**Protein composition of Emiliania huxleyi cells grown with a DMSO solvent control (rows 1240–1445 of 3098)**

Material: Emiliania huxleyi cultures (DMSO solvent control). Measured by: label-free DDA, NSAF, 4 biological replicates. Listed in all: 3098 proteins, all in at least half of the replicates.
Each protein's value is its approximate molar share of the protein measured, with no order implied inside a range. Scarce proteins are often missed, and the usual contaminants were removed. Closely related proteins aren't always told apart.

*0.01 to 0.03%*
histidine--tRNA ligase (A0A0D3IBQ7); Putative propionyl-CoA carboxylase (ACC-3); Putative aldehyde dehydrogenase (ALDH6); AP-1 complex subunit gamma (AP1G-2); Coatomer subunit epsilon (COPE1-1); Coatomer subunit epsilon (COPE1-2); Centrin-like protein (CTN4); Peptidyl-prolyl cis-trans isomerase (CYP6); Enoyl-CoA hydratase (ECH1); Uncharacterized protein (EMIHUDRAFT_100421); HMG box domain-containing protein (EMIHUDRAFT_101489); Alkyl hydroperoxide reductase subunit C/ Thiol specific antioxidant domain-containing protein (EMIHUDRAFT_104940).
50S ribosomal protein L35 (EMIHUDRAFT_107602); PRA1 family protein (EMIHUDRAFT_109179); C2 domain-containing protein (EMIHUDRAFT_111026); 4-hydroxy-3-methylbut-2-enyl diphosphate reductase (EMIHUDRAFT_112566); WW domain-containing protein (EMIHUDRAFT_112613); Putative protochlorophyllide reductase (EMIHUDRAFT_113747); Peptidylprolyl isomerase (EMIHUDRAFT_114501); EF-hand domain-containing protein (EMIHUDRAFT_121139); Uncharacterized protein (EMIHUDRAFT_124217); Leucine-rich repeat-containing N-terminal plant-type domain-containing protein (EMIHUDRAFT_125588); DUF1499 domain-containing protein (EMIHUDRAFT_194356); Acetylornithine aminotransferase (EMIHUDRAFT_198605).
Regulator of chromosome condensation (EMIHUDRAFT_198992); W2 domain-containing protein (EMIHUDRAFT_199661); Uncharacterized protein (EMIHUDRAFT_200807); Peroxiredoxin-like protein (EMIHUDRAFT_201102); Uncharacterized protein (EMIHUDRAFT_202725); Uncharacterized protein (EMIHUDRAFT_202818); Elongation factor Ts, mitochondrial (EMIHUDRAFT_203711); Uncharacterized protein (EMIHUDRAFT_204765); Cytochrome c oxidase copper chaperone (EMIHUDRAFT_205539); F-actin-capping protein subunit beta (EMIHUDRAFT_206056); Uncharacterized protein (EMIHUDRAFT_206700); K Homology domain-containing protein (EMIHUDRAFT_206952).
Uncharacterized protein (EMIHUDRAFT_208997); Uncharacterized protein (EMIHUDRAFT_209205); Uncharacterized protein (EMIHUDRAFT_209407); Uncharacterized protein (EMIHUDRAFT_209486); NAD(P)-binding domain-containing protein (EMIHUDRAFT_210462); Uncharacterized protein (EMIHUDRAFT_211052); Mitochondrial import inner membrane translocase Tim10 (EMIHUDRAFT_212375); Proteasome alpha-type subunits domain-containing protein (EMIHUDRAFT_218177); H/ACA ribonucleoprotein complex subunit (EMIHUDRAFT_218353); Metallothionein (EMIHUDRAFT_220792); Importin N-terminal domain-containing protein (EMIHUDRAFT_224551); Uncharacterized protein (EMIHUDRAFT_225959).
Uncharacterized protein (EMIHUDRAFT_226526); Signal recognition particle SRP54 subunit M-domain domain-containing protein (EMIHUDRAFT_227399); Uncharacterized protein (EMIHUDRAFT_229480); EF-hand domain-containing protein (EMIHUDRAFT_232689); Mitochondrial carrier protein (EMIHUDRAFT_234878); Thioesterase domain-containing protein (EMIHUDRAFT_241727); Uncharacterized protein (EMIHUDRAFT_242846); Fe-S metabolism associated domain-containing protein (EMIHUDRAFT_243454); Plastid lipid-associated protein/fibrillin conserved domain-containing protein (EMIHUDRAFT_243615); PH domain-containing protein (EMIHUDRAFT_243707); Uncharacterized protein (EMIHUDRAFT_247902); Uncharacterized protein (EMIHUDRAFT_250535).
J domain-containing protein (EMIHUDRAFT_252473); PUA domain-containing protein (EMIHUDRAFT_253625); Uncharacterized protein (EMIHUDRAFT_257170); Aminotransferase class V domain-containing protein (EMIHUDRAFT_257726); Uncharacterized protein (EMIHUDRAFT_257990); Dihydrolipoyllysine-residue succinyltransferase (EMIHUDRAFT_260532); Ribosomal protein L37 (EMIHUDRAFT_309232); Heat shock protein 70 (EMIHUDRAFT_311681); Orotidine 5_-phosphate decarboxylase (EMIHUDRAFT_317236); Mitochondrial inner membrane protease subunit (EMIHUDRAFT_350660); Sugar phosphate transporter domain-containing protein (EMIHUDRAFT_352050); Uncharacterized protein (EMIHUDRAFT_353690).
ATP-dependent Clp protease proteolytic subunit (EMIHUDRAFT_356424); DUF1279 domain-containing protein (EMIHUDRAFT_357487); EF-hand domain-containing protein (EMIHUDRAFT_357904); MORN repeat protein (EMIHUDRAFT_357957); Uncharacterized protein (EMIHUDRAFT_358269); Splicing factor subunit (EMIHUDRAFT_360234); DUF1995 domain-containing protein (EMIHUDRAFT_361328); Uncharacterized protein (EMIHUDRAFT_366357); Methyltransferase (EMIHUDRAFT_368369); Uncharacterized protein (EMIHUDRAFT_368378); Uncharacterized protein (EMIHUDRAFT_371332); Phosphomannomutase (EMIHUDRAFT_414472).
H+-translocating pyrophosphatase (EMIHUDRAFT_415047); Uncharacterized protein (EMIHUDRAFT_415611); COP9 signalosome complex subunit 4 (EMIHUDRAFT_415737); Membrane insertase YidC/Oxa/ALB C-terminal domain-containing protein (EMIHUDRAFT_417071); Methionine--tRNA ligase (EMIHUDRAFT_417170); CobW C-terminal domain-containing protein (EMIHUDRAFT_417487); Arginine-tRNA ligase (EMIHUDRAFT_418599); Uncharacterized protein (EMIHUDRAFT_418635); Vacuolar protein sorting-associated protein 29 (EMIHUDRAFT_419201); Uncharacterized protein (EMIHUDRAFT_420385); Homoserine dehydrogenase (EMIHUDRAFT_420567); Uncharacterized protein (EMIHUDRAFT_421733).
Serine/threonine-protein phosphatase (EMIHUDRAFT_423224); Uncharacterized protein (EMIHUDRAFT_423445); Uncharacterized protein (EMIHUDRAFT_425211); NAD(P)+ transhydrogenase/PNT (EMIHUDRAFT_426015); Ubiquitin carboxyl-terminal hydrolase (EMIHUDRAFT_426257); RNA-binding protein (EMIHUDRAFT_426477); Eukaryotic translation initiation factor 3 subunit E (EMIHUDRAFT_426559); Dihydrolipoamide acetyltransferase component of pyruvate dehydrogenase complex (EMIHUDRAFT_426762); Arginine-tRNA ligase (EMIHUDRAFT_426871); Homoserine dehydrogenase (EMIHUDRAFT_427023); PPM-type phosphatase domain-containing protein (EMIHUDRAFT_42726); Ubiquitin-like domain-containing protein (EMIHUDRAFT_428400).
Eukaryotic peptide chain release factor GTP-binding subunit (EMIHUDRAFT_428552); AAA+ ATPase domain-containing protein (EMIHUDRAFT_428621); Transmembrane 9 superfamily member (EMIHUDRAFT_430018); Uncharacterized protein (EMIHUDRAFT_432409); Sm domain-containing protein (EMIHUDRAFT_432584); Methyltransferase (EMIHUDRAFT_432780); Chalcone isomerase domain-containing protein (EMIHUDRAFT_433374); Calponin-homology (CH) domain-containing protein (EMIHUDRAFT_434223); VWFA domain-containing protein (EMIHUDRAFT_434239); Thioredoxin domain-containing protein (EMIHUDRAFT_434451); Acetylglutamate kinase (EMIHUDRAFT_434520); VDE lipocalin domain-containing protein (EMIHUDRAFT_434525).
Uncharacterized protein (EMIHUDRAFT_434557); GDP-mannose 4,6-dehydratase (EMIHUDRAFT_434640); WW domain-containing protein (EMIHUDRAFT_434731); EF-hand domain-containing protein (EMIHUDRAFT_434941); Band 7 domain-containing protein (EMIHUDRAFT_436140); Activator of Hsp90 ATPase AHSA1-like N-terminal domain-containing protein (EMIHUDRAFT_436574); Uncharacterized protein (EMIHUDRAFT_436790); Fungal lipase-type domain-containing protein (EMIHUDRAFT_436974); Uncharacterized protein (EMIHUDRAFT_437447); Uncharacterized protein (EMIHUDRAFT_437492); Long-chain specific acyl-CoA dehydrogenase (EMIHUDRAFT_437926); Uncharacterized protein (EMIHUDRAFT_438290).
Uncharacterized protein (EMIHUDRAFT_438498); Uncharacterized protein (EMIHUDRAFT_439283); Uncharacterized protein (EMIHUDRAFT_439615); Uncharacterized protein (EMIHUDRAFT_439779); Uncharacterized protein (EMIHUDRAFT_440227); UBA domain-containing protein (EMIHUDRAFT_441197); Eukaryotic translation initiation factor 3 subunit G (EMIHUDRAFT_442993); Uncharacterized protein (EMIHUDRAFT_443681); Uncharacterized protein (EMIHUDRAFT_443732); Uncharacterized protein (EMIHUDRAFT_445381); VWFA domain-containing protein (EMIHUDRAFT_446040); E2F/DP family winged-helix DNA-binding domain-containing protein (EMIHUDRAFT_448439).
Flagellar associated protein (EMIHUDRAFT_448819); NADH dehydrogenase iron-sulfur protein 4 (EMIHUDRAFT_449695); Uncharacterized protein (EMIHUDRAFT_449868); Uncharacterized protein (EMIHUDRAFT_449962); Uncharacterized protein (EMIHUDRAFT_450046); Uncharacterized protein (EMIHUDRAFT_450657); T-complex protein 1 subunit alpha (EMIHUDRAFT_451447); MPN domain-containing protein (EMIHUDRAFT_451733); Uncharacterized protein (EMIHUDRAFT_451817); Uncharacterized protein (EMIHUDRAFT_451891); Uncharacterized protein (EMIHUDRAFT_452238); BZIP domain-containing protein (EMIHUDRAFT_452653).
Vesicle-fusing ATPase (EMIHUDRAFT_452918); WW domain-containing protein (EMIHUDRAFT_453005); Acetolactate synthase catalytic subunit (EMIHUDRAFT_453895); Aldose 1-epimerase (EMIHUDRAFT_454011); Fatty acid desaturase domain-containing protein (EMIHUDRAFT_454147); Chaperonin complex component, TCP-1 eta subunit (EMIHUDRAFT_454161); Inosine-5_-monophosphate dehydrogenase (EMIHUDRAFT_454744); Glutamate-5-semialdehyde dehydrogenase (EMIHUDRAFT_456543); AAA+ ATPase domain-containing protein (EMIHUDRAFT_456589); Tyrosinase copper-binding domain-containing protein (EMIHUDRAFT_457171); Proteasome subunit beta type (EMIHUDRAFT_459379); Histidine-specific methyltransferase SAM-dependent domain-containing protein (EMIHUDRAFT_461669).
adenosylhomocysteine nucleosidase (EMIHUDRAFT_463064); ABC transporter domain-containing protein (EMIHUDRAFT_464368); Peptidylprolyl isomerase (EMIHUDRAFT_46588); RRM domain-containing protein (EMIHUDRAFT_466113); CCHC-type domain-containing protein (EMIHUDRAFT_466407); Uncharacterized protein (EMIHUDRAFT_466422); PDZ domain-containing protein (EMIHUDRAFT_466844); J domain-containing protein (EMIHUDRAFT_467532); PPM-type phosphatase domain-containing protein (EMIHUDRAFT_468033); Uncharacterized protein (EMIHUDRAFT_468448); Thioredoxin domain-containing protein (EMIHUDRAFT_469085); Bicarbonate transporter-like transmembrane domain-containing protein (EMIHUDRAFT_469783).
Aminotransferase class I/classII large domain-containing protein (EMIHUDRAFT_469924); Uncharacterized protein (EMIHUDRAFT_471318); Tetrahydrofolate dehydrogenase/cyclohydrolase (EMIHUDRAFT_56011); Ribosome silencing factor (EMIHUDRAFT_59582); EF-hand domain-containing protein (EMIHUDRAFT_61107); Histidinol dehydrogenase (EMIHUDRAFT_62327); HIT domain-containing protein (EMIHUDRAFT_74373); CobW/HypB/UreG nucleotide-binding domain-containing protein (EMIHUDRAFT_96729); Uncharacterized protein (EMIHUDRAFT_99818); 2,3-bisphosphoglycerate-dependent phosphoglycerate mutase (gpmA); 3-hydroxy-3-methylglutaryl coenzyme A reductase (HMGR2); 3-hydroxy-3-methylglutaryl coenzyme A synthase (HMGS1).
Isocitrate dehydrogenase (IDH2); Light harvesting protein (Lhcf34_2); Mitogen-activated protein kinase (MAPK4); Diphosphomevalonate decarboxylase (MVD1); Malic enzyme (NAD-ME_2); Phosphoglycerate kinase (PGK1); Phosphoglycolate phosphatase (PGP1); Polyketide synthase (PKS3); Pyruvate carboxylase (PYC1); Pyruvate kinase (PYRK2); GTP-binding protein (Rab5b-2); Rab8, rab family GTPase (Rab8).
Protein translocase subunit SecA (secA); Vacuolar protein sorting protein 24 (VPS24).